**AHNAK nucleoprotein 2 (Ahnak2) in Mus musculus**

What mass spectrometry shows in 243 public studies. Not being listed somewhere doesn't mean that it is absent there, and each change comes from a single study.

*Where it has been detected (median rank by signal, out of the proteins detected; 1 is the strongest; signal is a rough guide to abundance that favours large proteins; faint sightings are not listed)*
- mast cells	no. 12 of 6600 (1 study)
- Renca cells	no. 12 of 920 (1 study)
- nucleus pulposus	no. 27 of 4300 (1 study)
- skin fibroblasts	no. 50 of 5400 (1 study)
- 3T3-L1 adipocytes	no. 73 of 3000 (1 study)
- pancreatic cancer cells	no. 120 of 7100 (1 study)
- bEnd.3 cells	no. 120 of 5600 (1 study)
- tendon	no. 100 of 2300 (1 study)
- peritoneal mast cells	no. 180 of 4700 (1 study)
- bone marrow-derived macrophages (Mus musculus with Mycobacterium avium)	no. 130 of 2100 (1 study)
- gonadal white adipocytes	no. 250 of 7600 (1 study)
- subcutaneous white adipose tissue	no. 230 of 6100 (1 study)
- KPK cells	no. 180 of 3700 (1 study)
- skin	no. 190 of 2700 (3 studies, 120 to 650)
- NIH-3T3 cells	no. 230 of 3900 (3 studies, 140 to 490)
- LLC cells	no. 280 of 5500 (1 study)
- iKras PDAC cells	no. 280 of 5100 (1 study)
- lung fibroblasts	no. 340 of 7100 (1 study)
- KP-1 cells	no. 250 of 3600 (1 study)
- aortic arch	no. 170 of 1700 (1 study)
- aorta	no. 240 of 3200 (4 studies, 160 to 420)
- embryonic fibroblasts	no. 360 of 6400 (13 studies, middle half 120 to 470)
- large intestine	no. 420 of 7300 (1 study)
- BV-2 cells	no. 320 of 4300 (4 studies, 35 to 650)
- podocytes	no. 460 of 7400 (1 study)
- back skin	no. 320 of 3600 (1 study)
- bone marrow-derived macrophages	no. 330 of 3600 (7 studies, 82 to 3400)
- B16 cells	no. 450 of 5600 (1 study)
- fibroblasts	no. 520 of 6400 (2 studies, 140 to 890)
- forepaw	no. 380 of 3500 (1 study)
- superior mesenteric artery	no. 340 of 2400 (1 study)
- primary myoblasts	no. 510 of 5000 (2 studies, 260 to 770)
- gonadal adipose tissue	no. 590 of 6400 (1 study)
- reprogrammed hepatocytes	no. 500 of 3800 (1 study)
- peritoneal exudate cells	no. 560 of 4700 (1 study)
- thoracic aorta	no. 550 of 4400 (2 studies, 240 to 860)
- pulmonary artery smooth muscle cells	no. 400 of 2200 (1 study)
- IMG microglial cells	no. 760 of 7700 (2 studies, 370 to 1100)
- hepatoma cells	no. 880 of 8600 (1 study)
- muscle	no. 600 of 3500 (1 study)
- small intestine	no. 780 of 5200 (1 study)
- adipose tissue	no. 920 of 6500 (1 study)
- left atrium	no. 890 of 5500 (1 study)
- stomach	no. 1100 of 7700 (3 studies, 380 to 2800)
- TtT/GF cells	no. 550 of 2000 (1 study)
- lung	no. 990 of 6300 (11 studies, middle half 610 to 2200)
- LM3 cells	no. 950 of 5800 (1 study)
- AML12 cells	no. 780 of 3900 (2 studies, 390 to 1200)
- Purkinje cells	no. 670 of 2600 (1 study)
- left ventricle	no. 940 of 4800 (3 studies, 880 to 1800)
- right atrium	no. 1000 of 5500 (1 study)
- soleus muscle	no. 1100 of 5000 (3 studies, 1000 to 1100)
- cecal submucosal edema	no. 690 of 2100 (1 study)
- cortical astrocytes	no. 980 of 3900 (2 studies, 630 to 1300)
- lung tumor-derived cells	no. 670 of 1800 (1 study)
- immortalized bone marrow-derived macrophages	no. 910 of 3200 (2 studies, 880 to 950)
- midbrain	no. 1200 of 5100 (1 study)
- right ventricle	no. 1200 of 4900 (3 studies, 920 to 1600)
- Pfa1 cells	no. 1100 of 4100 (1 study)
- circle of Willis	no. 1100 of 4000 (1 study)
- skeletal muscle	no. 1100 of 3700 (8 studies, middle half 970 to 1400)
- osteoclasts	no. 1100 of 3400 (1 study)
- retina	no. 1100 of 3800 (6 studies, 1100 to 1500)
- heart	no. 1200 of 3500 (22 studies, middle half 1000 to 1500)
- ML-1 cells	no. 1700 of 7000 (1 study)
- distal colon	no. 1700 of 6000 (1 study)
- colon	no. 1300 of 3400 (5 studies, 730 to 2300)
- gastrocnemius muscle	no. 1600 of 4700 (2 studies, 1300 to 1900)
- rectus femoris muscle	no. 1300 of 2700 (1 study)
- Hoxb8-derived macrophages	no. 1800 of 5100 (2 studies, 99 to 3500)
- cancer-associated fibroblasts	no. 1900 of 5500 (1 study)
- cortex	no. 2100 of 6700 (1 study)
- cerebellum	no. 1900 of 5200 (2 studies, 850 to 3000)
- synovial fluid cells	no. 1500 of 3100 (1 study)
- pluripotent stem cells	no. 2200 of 7000 (1 study)
- quadriceps muscle	no. 1600 of 3700 (2 studies, 1300 to 1900)
- brown adipose tissue	no. 1600 of 3300 (3 studies, 1400 to 1800)
- brain	no. 2100 of 6000 (15 studies, middle half 1800 to 3100)
- pancreatic epithelial cells	no. 2100 of 5400 (1 study)
- intestine	no. 2500 of 7800 (2 studies, 2300 to 2700)
- proximal colon	no. 2200 of 5900 (1 study)
- immortalized macrophages	no. 1200 of 1900 (1 study)
- ileum	no. 1800 of 3800 (2 studies, 710 to 2900)
- spinal cord neural stem cells	no. 2100 of 5400 (1 study)
- mIMCD-3 cells	no. 2000 of 4700 (1 study)
- pancreas	no. 2200 of 5300 (2 studies, 1900 to 2500)
- spleen	no. 2700 of 7400 (4 studies, 2300 to 3300)
- MH22a cells	no. 2500 of 6300 (1 study)
- tibialis anterior muscle	no. 1800 of 3000 (1 study)
- preosteoclasts	no. 2600 of 5600 (1 study)
- heart infarct border zone	no. 1900 of 2900 (1 study)
- hippocampus	no. 3000 of 7000 (4 studies, 1700 to 5200)
- liver	no. 2800 of 6400 (17 studies, middle half 2600 to 3400)
- cultured microglia	no. 3000 of 7000 (1 study)
- C2C12 cells	no. 2800 of 6100 (2 studies, 2300 to 3300)
- striatum	no. 2600 of 4900 (4 studies, 2200 to 4000)
- thalamus	no. 3600 of 8800 (1 study)
- N9 microglia	no. 3100 of 6300 (1 study)
- gastruloids	no. 3000 of 5500 (1 study)
- cerebral cortex	no. 3400 of 6800 (4 studies, 610 to 5300)
- prefrontal cortex	no. 3300 of 6300 (2 studies, 2300 to 4300)
- hippocampal neurons	no. 3900 of 8000 (1 study)
- pancreatic islets	no. 3700 of 7000 (2 studies, 1700 to 5700)
- testis	no. 3400 of 5900 (5 studies, 1600 to 5900)
- kidney	no. 3500 of 6200 (4 studies, 1800 to 4000)
- microglia	no. 3500 of 6200 (1 study)
- NSC-34 cells	no. 3600 of 6300 (1 study)
- forebrain	no. 4100 of 7600 (1 study)
- hepatocytes	no. 4100 of 7100 (2 studies, 3100 to 5200)
- cortical neurons	no. 4600 of 8600 (1 study)
- CD4+ T cells	no. 4200 of 7100 (1 study)
- thymus	no. 4700 of 8000 (1 study)
- cytotoxic T cells	no. 4200 of 6400 (2 studies, 4000 to 4400)

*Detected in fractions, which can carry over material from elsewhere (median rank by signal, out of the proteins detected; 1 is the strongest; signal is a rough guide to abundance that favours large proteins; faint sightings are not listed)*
- brain endothelial cells, extracellular vesicles	no. 91 of 4900 (1 study)
- small intestinal epithelial cells, cytosol	no. 95 of 4900 (1 study)
- small intestinal epithelial cells, membranes	no. 120 of 6400 (1 study)
- gonadal white adipocytes, culture medium	no. 140 of 6900 (1 study)
- embryonic fibroblasts, membranes	no. 110 of 3700 (1 study)
- brain and spinal cord, myelin	no. 150 of 4400 (1 study)
- embryonic fibroblasts, chromatin gradient fraction 4	no. 120 of 1900 (1 study)
- hepatic stellate cells, cytosol	no. 210 of 3100 (1 study)
- primary myoblasts, cytoplasm	no. 240 of 3800 (1 study)
- embryonic fibroblasts, chromatin gradient fraction 5	no. 94 of 570 (1 study)
- bone marrow-derived dendritic cells, phagosomes	no. 190 of 2300 (1 study)
- tail tendon, high salt/SDS extract	no. 130 of 1100 (1 study)
- 9091 pancreatic cancer cells, culture medium	no. 210 of 2700 (1 study)
- E0771 LM2 cells, plasma membrane	no. 240 of 3300 (1 study)
- embryonic fibroblasts, chromatin gradient fraction 3	no. 140 of 990 (1 study)
- spinal cord, insoluble fraction	no. 350 of 3800 (1 study)
- iKras PDAC cells, RNA-bound proteins (OOPS interface)	no. 270 of 2200 (1 study)
- hepatic stellate cells, membranes	no. 360 of 3900 (1 study)
- tail tendon, soluble fraction	no. 320 of 2600 (1 study)
- embryonic fibroblasts, cytoplasm	no. 300 of 2000 (1 study)
- epiblast stem cells, chromatin	no. 490 of 4000 (1 study)
- cancer-associated fibroblasts, culture medium	no. 490 of 3400 (1 study)
- embryonic fibroblasts, chromatin gradient fraction 2	no. 410 of 1900 (1 study)
- skeletal muscle, soluble fraction	no. 530 of 3100 (1 study)
- lung, insoluble fraction	no. 430 of 2000 (1 study)
- prostate dorsolateral lobe, extracellular matrix	no. 350 of 1200 (1 study)
- lung, soluble fraction	no. 460 of 1900 (1 study)
- iKras PDAC cells, OOPS organic phase	no. 550 of 2600 (1 study)
- MH-S cells, extracellular vesicles	no. 750 of 4300 (1 study)
- lung, nuclear extract	no. 1100 of 7400 (1 study)
- gastrocnemius muscle, soluble fraction	no. 1000 of 4300 (1 study)
- heart left ventricle, soluble fraction	no. 950 of 3800 (1 study)

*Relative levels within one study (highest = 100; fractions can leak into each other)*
- left atrium 100, right atrium 95, right ventricle 39, left ventricle 37
- brain 100, liver 30, kidney 30
- BV-2 cells 100, cultured microglia 7
- BV-2 cells 100, cultured microglia 4
- brain 100, kidney 36, liver 35
- subcutaneous white adipose tissue 100, lung 61, stomach 58, large intestine 49, down to bone marrow 3

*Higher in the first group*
- Lactobacillus reuteri lysate vs untreated, day 8 of differentiation, in 3T3-L1 adipocytes differentiated in culture: 1.7× (n=4)
- trametinib plus nintedanib (3 days) vs untreated, in secreted proteins in concentrated culture supernatant of mouse 9091 pancreatic cancer cells: 1.5× (n=3)
- trametinib plus nintedanib (7 days) vs untreated, in secreted proteins in concentrated culture supernatant of mouse 9091 pancreatic cancer cells: 1.5× (n=3)
- 4 weeks vs 1 week of age, in brain of C57BL/6J mice: 3.7× (n=9)
- 24 h starvation vs untreated, in cultured Kras-driven mouse cancer cells (PMXS vector control line): 1.3× (n=3)
- DSS-induced colitis vs healthy control, in colon of adult C57BL/6 mice: 1.5× (n=2)
- Beng50 vs untreated, wild-type cells, in cultured mouse cells with wild-type ZNG1: 1.6× (n=4)
- ZNG1 mutant vs wild type, both with Beng50, in cultured mouse cells with mutant ZNG1 vs cultured mouse cells with wild-type ZNG1: 1.8× (n=4)
- CYLD-deficient vs wild-type, day 3 of reprogramming, in mouse embryonic fibroblasts and early iPSC colonies during reprogramming with Yamanaka factors: 1.6× (n=3)
- serum/LIF steady state vs 2iL ground state, in mouse E14Tg2a embryonic stem cells: 4.7× (n=3)
- Elp3 knockout vs control, both DMSO, in mouse EPP2 pancreatic cancer cells with doxycycline-induced Cas9: 1.7× (n=5)
- 50 nM rapamycin (40 h) vs DMSO in control cells, in mouse EPP2 pancreatic cancer cells with doxycycline-induced Cas9: 2× (n=5)
- Ctu1 knockout vs control, both with 50 nM rapamycin, in mouse EPP2 pancreatic cancer cells with doxycycline-induced Cas9: 1.6× (n=5)
- Elp3 knockout vs control, both with 50 nM rapamycin, in mouse EPP2 pancreatic cancer cells with doxycycline-induced Cas9: 1.6× (n=5); this study has 2 more such comparisons
- muscle-specific Taz knockout vs wild type, both on high-fat control diet, in gastrocnemius muscle of adult male mice: 1.5× (n=5)
- medium from Atg7 knockout adipocytes vs medium from wild type adipocytes, both on high-fat diet, in medium conditioned for 24 h by gonadal white adipose tissue adipocytes from high-fat-diet-fed mice: 3.6× (n=4)
- heterozygous Chchd10 mutant knock-in vs wild type, in heart tissue of mice: 1.7× (n=4)
- Barth syndrome model vs wild type, both given solvent, in heart tissue of mice: 2.8× (n=3)
- AAV wild-type Rbm20 vs PBS, in wild-type mice, in hearts of mice: 2.7× (n=4)
- Rbm20-R636Q homozygous (DCM) vs wild type, both given PBS, in hearts of mice: 3.6× (n=4)
- desmin knock-out vs wild type, in left ventricular cardiac tissue of six-month-old mice: quantified only in desmin knock-out (n=5)
- Rbm20 P635L knock-in vs wild type, in NP-40 soluble fraction of left ventricles of 14-17 week old mice: 3.2× (n=6)
- Rbm20 R636Q knock-in vs wild type, in NP-40 soluble fraction of left ventricles of 14-17 week old mice: 3.3× (n=6)
- liver-specific Uox knockout vs control, in kidney of mice with hepatocyte-specific Uox deletion and control mice: 2.5× (n=6)
- Slc33a1 knockout with empty vector vs Slc33a1 cDNA add-back, in Slc33a1 knockout KPK mouse lung cancer cells: 1.5× (n=3)
- hepatocyte Tsc1 knockout with RagA GTP vs wild type, in livers of adult female mice after 24 h fasting: 4× (n=4)
- 450 mOsm/l medium vs 350 mOsm/l control, both at 37 °C, in quiescent primary lung fibroblasts from mice, grown to confluence in culture: 1.3× (n=2)
- brigatinib vs DMSO, in mouse lung tumor-derived cells expressing Eml4-Alk variant 1: 2.5× (n=4)
- LPS (100 ng/ml, 24 h) vs untrained, in macrophages differentiated in culture from mouse Hoxb8 progenitors with M-CSF: 1.8× (n=4)
- poly(I:C) (10 µg/ml, 24 h) vs untrained, in macrophages differentiated in culture from mouse Hoxb8 progenitors with M-CSF: 1.9× (n=4)
- day 21 vs day 7 of osteogenic differentiation, in matrix vesicles isolated from extracellular matrix of MC3T3-E1 mouse osteoblast cultures: 1.5× (n=3)
- beta-cell Vps41 knockout vs floxed control, in pancreatic islets of female mice: 5.4× (n=3)
- rd10 retinal degeneration vs wild type, in retinas of young adult C57BL/6J mice raised in the dark until P28 then in cyclic light: 2.7× (n=6)
- chronic hypoxia vs standard chow diet (normoxia), in right ventricle of adult mice: 1.7× (n=4)
- smooth muscle-specific LRP1 knockout vs wild type, in superior mesenteric artery of 14-week-old mice: 3.6× (n=4)
- oim/oim vs wild type, C57BL/6J background, in tail tendon of 18-week-old female C57BL/6J mice, high-salt and SDS extract fraction: 4.3× (n=3)
- exercise training vs sedentary, in triceps muscle of mice: quantified only in Trained (n=5)

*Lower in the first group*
- CYLD-deficient vs wild-type, day 4 of reprogramming, in mouse embryonic fibroblasts and early iPSC colonies during reprogramming with Yamanaka factors: 1.6× (n=3)
- day 3 vs day 0 of reprogramming, wild-type, in mouse embryonic fibroblasts and early iPSC colonies during reprogramming with Yamanaka factors: 3.2× (n=3)
- day 3 vs day 0 of reprogramming, CYLD-deficient, in mouse embryonic fibroblasts and early iPSC colonies during reprogramming with Yamanaka factors: 2.9× (n=3)
- 24 h of epiblast-like cell induction vs untreated, in mouse embryonic stem cells (E14TG2a) differentiated towards epiblast-like cells: 2.9× (n=4)
- 72 h of epiblast-like cell induction vs untreated, in mouse embryonic stem cells (E14TG2a) differentiated towards epiblast-like cells: 7× (n=4)
- 2iL to serum/LIF for 3 days vs 2iL, in mouse E14Tg2a embryonic stem cells: quantified only in 2iL ground state (n=3)
- cyclopiazonic acid (36 h) vs untreated, in cranial motor neurons induced from mouse embryonic stem cells: 1.8× (n=2)
- 48 h vs 0 h, in mouse embryonic stem cell-derived gastruloids: quantified only in 0 h (n=3)
- 96 h vs 0 h, in mouse embryonic stem cell-derived gastruloids: quantified only in 0 h (n=3)
- 120 h vs 0 h, in mouse embryonic stem cell-derived gastruloids: quantified only in 0 h (n=3)
- CCDC134 knockout vs control sgRen, in Hoxb8-immortalized myeloid progenitors from C57BL/6 mice differentiated into macrophages in culture: 1.8× (n=4)
- Kdm5b knockout pool vs wild type, both with LPS for 24 h, in immortalized adult-derived mouse microglial (IMG) cells: 2.2× (n=3)
- Ndufs4 knockout vs non-targeting control, in allograft tumors of mouse melanoma cells grown in C57BL/6 mice: 1.6× (n=4)
- tirapazamine-resistant subline (kept in 5 µM tirapazamine) vs parental line, in mouse MH22a hepatoma cells: 1.5× (n=3)

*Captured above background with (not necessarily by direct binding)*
- TurboID-expressing cells vs untransduced cells, both with biotin and PBS, in streptavidin pull-downs of biotinylated proteins from BV-2 mouse microglia expressing TurboID alone vs streptavidin pull-downs of biotinylated proteins from untransduced BV-2 mouse microglia: 2000× (n=3)
- AMPK-alpha pull-down vs normal IgG pull-down, after sham injury, in immunoprecipitates from lysed sciatic dorsal root ganglia of adult mice: 5.2× (n=2)
- AMPK-alpha pull-down vs normal IgG pull-down, after sciatic nerve axotomy, in immunoprecipitates from lysed sciatic dorsal root ganglia of adult mice: 3.3× (n=2)
- BACE1-BirA (24 h biotin) vs sham-transfected control (48 h biotin), in streptavidin pull-downs from mouse HT-22 hippocampal cells: quantified only in BACE1-BirA 24 h (n=3)
- BACE1-BirA (48 h biotin) vs sham-transfected control (48 h biotin), in streptavidin pull-downs from mouse HT-22 hippocampal cells: quantified only in BACE1-BirA 48 h (n=3)
- 3XFLAG-TAZ pull-down vs 3XFLAG-Ruby pull-down, in anti-FLAG pull-downs from conditionally immortalized mouse podocytes (hsMPs) expressing 3XFLAG-tagged protein: quantified only in TAZ bait (n=5)
- STAT1-BirA* vs BirA*-NLS control, untreated, in streptavidin BioID pull-downs from doxycycline-induced BirA* fusion-expressing mouse RAW 264.7 macrophages: 3.4× (n=3)
- PSD-targeted TurboID vs no TurboID, in streptavidin pull-downs from somatosensory cortex of Tlx3-Cre mice (layer 5 IT neurons): quantified only in Tlx3 PSD (n=2)
- PSD-targeted TurboID vs no TurboID, in streptavidin pull-downs from somatosensory cortex of Sim1-Cre mice (layer 5 PT neurons): quantified only in Sim1 PSD (n=2)

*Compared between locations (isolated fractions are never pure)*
- kidney vs brain, in Mus musculus: 3.4× lower (n=2)
- kidney vs brain, in Mus musculus: 2.8× lower (n=2)
- left atrium vs left ventricle, in heart tissue of mice: 2.7× higher (n=3)
- liver vs brain, in Mus musculus: 3.3× lower (n=2)
- liver vs brain, in Mus musculus: 2.9× lower (n=2)
- lung vs liver, ZT7, in Mus musculus nuclear extract: 44× higher (n=3)
- lung vs liver, ZT10, in Mus musculus nuclear extract: 20× higher (n=3)
- sorted mast cells vs total peritoneal exudate cells, in Mus musculus: 3.4× higher (n=6)
- right atrium vs right ventricle, in heart tissue of mice: 2.1× higher (n=3)

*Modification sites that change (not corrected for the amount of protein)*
- S138 phosphorylation (F7DBB3): 450 mOsm/l medium vs 350 mOsm/l control, both at 37 °C, in quiescent primary lung fibroblasts from mice, grown to confluence in culture: 1.4× higher (n=2)
- S138 phosphorylation (F7DBB3): 32 °C vs 37 °C, both in 350 mOsm/l medium, in quiescent primary lung fibroblasts from mice, grown to confluence in culture: 1.6× lower (n=2)
- S1526 phosphorylation (F7DBB3): 32 °C vs 37 °C, both in 350 mOsm/l medium, in quiescent primary lung fibroblasts from mice, grown to confluence in culture: 1.3× lower (n=2)
- S228 phosphorylation (F7DBB3): 32 °C vs 37 °C, both in 350 mOsm/l medium, in quiescent primary lung fibroblasts from mice, grown to confluence in culture: 2.6× lower (n=2)
- S286 phosphorylation (E9PYB0): 450 mOsm/l medium vs 350 mOsm/l control, both at 37 °C, in quiescent primary lung fibroblasts from mice, grown to confluence in culture: 1.3× higher (n=2)
- S286 phosphorylation (E9PYB0): 32 °C vs 37 °C, both in 350 mOsm/l medium, in quiescent primary lung fibroblasts from mice, grown to confluence in culture: 1.4× higher (n=2)
- S346 phosphorylation (Q3URZ6): insulin (100 nM, 10 min) vs no insulin, in control cells, in mouse 3T3-L1 adipocytes differentiated in culture: 3.4× higher (n=6)
- S346 phosphorylation (Q3URZ6): insulin (100 nM, 10 min) vs no insulin, in chronic insulin-treated cells, in mouse 3T3-L1 adipocytes differentiated in culture: 4× higher (n=4)
- S346 phosphorylation (Q3URZ6): insulin (100 nM, 10 min) vs no insulin, in dexamethasone-treated cells, in mouse 3T3-L1 adipocytes differentiated in culture: 4.2× higher (n=4)
- S346 phosphorylation (Q3URZ6): insulin (100 nM, 10 min) vs no insulin, in TNF-treated cells, in mouse 3T3-L1 adipocytes differentiated in culture: 2.3× higher (n=4); this study has 4 more such comparisons
- S35 phosphorylation (Q3URZ6): TNF vs untreated, both insulin-stimulated, in mouse 3T3-L1 adipocytes differentiated in culture: 1.7× higher (n=4)
- S455 phosphorylation (Q3URZ6): dexamethasone vs untreated, both insulin-stimulated, in mouse 3T3-L1 adipocytes differentiated in culture: 2.6× lower (n=4)
- S455 phosphorylation (Q3URZ6): TNF vs untreated, both insulin-stimulated, in mouse 3T3-L1 adipocytes differentiated in culture: 1.7× higher (n=4)
- S455 phosphorylation (Q3URZ6): dexamethasone vs untreated, both unstimulated, in mouse 3T3-L1 adipocytes differentiated in culture: 1.8× lower (n=4)
- S455 phosphorylation (Q3URZ6): TNF vs untreated, both unstimulated, in mouse 3T3-L1 adipocytes differentiated in culture: 1.9× higher (n=4)
- S517 phosphorylation (E9PYB0): HBSS starvation (1 h) vs fed DMEM, in ULK1-re-expressing cells, in ULK1/ULK2 double knockout mouse embryonic fibroblasts: 1.9× lower (n=5)
- S652 phosphorylation (Q3URZ6): insulin (100 nM, 10 min) vs no insulin, in dexamethasone-treated cells, in mouse 3T3-L1 adipocytes differentiated in culture: 2.1× higher (n=4)
- S652 phosphorylation (Q3URZ6): insulin (100 nM, 10 min) vs no insulin, in MPQ-treated cells, in mouse 3T3-L1 adipocytes differentiated in culture: 1.8× higher (n=4)
- S686 phosphorylation (Q3URZ6): TNF vs untreated, both insulin-stimulated, in mouse 3T3-L1 adipocytes differentiated in culture: 5.4× higher (n=4)
- S686 phosphorylation (Q3URZ6): TNF vs untreated, both unstimulated, in mouse 3T3-L1 adipocytes differentiated in culture: 3.8× higher (n=4)
- S777 phosphorylation (F7DBB3): 32 °C vs 37 °C, both in 350 mOsm/l medium, in quiescent primary lung fibroblasts from mice, grown to confluence in culture: 1.4× higher (n=2)
- S781 phosphorylation (F7DBB3): 32 °C vs 37 °C, both in 350 mOsm/l medium, in quiescent primary lung fibroblasts from mice, grown to confluence in culture: 1.5× higher (n=2)
- S841 phosphorylation (F7DBB3): 450 mOsm/l medium vs 350 mOsm/l control, both at 37 °C, in quiescent primary lung fibroblasts from mice, grown to confluence in culture: 1.7× higher (n=2)
- S843 phosphorylation (F7DBB3): 450 mOsm/l medium vs 350 mOsm/l control, both at 37 °C, in quiescent primary lung fibroblasts from mice, grown to confluence in culture: 1.6× higher (n=2)
- S907 phosphorylation (F7DBB3): BCNU and auranofin (2 h) vs untreated, both stimulated with insulin, in 3T3-L1 adipocytes differentiated in culture from fibroblasts: 2.5× higher (n=4)
- S907 phosphorylation (F7DBB3): 32 °C vs 37 °C, both in 350 mOsm/l medium, in quiescent primary lung fibroblasts from mice, grown to confluence in culture: 1.7× lower (n=2)
- T540 phosphorylation (E9PYB0): BCNU and auranofin (2 h) vs untreated, both without insulin, in 3T3-L1 adipocytes differentiated in culture from fibroblasts: 4.3× higher (n=4)
- T540 phosphorylation (E9PYB0): BCNU and auranofin (2 h) vs untreated, both stimulated with insulin, in 3T3-L1 adipocytes differentiated in culture from fibroblasts: 3.6× higher (n=4)
- T540 phosphorylation (E9PYB0): HBSS starvation (1 h) vs fed DMEM, in ULK1-re-expressing cells, in ULK1/ULK2 double knockout mouse embryonic fibroblasts: 1.5× lower (n=5)
- T540 phosphorylation (E9PYB0): 32 °C vs 37 °C, both in 350 mOsm/l medium, in quiescent primary lung fibroblasts from mice, grown to confluence in culture: 1.8× lower (n=2)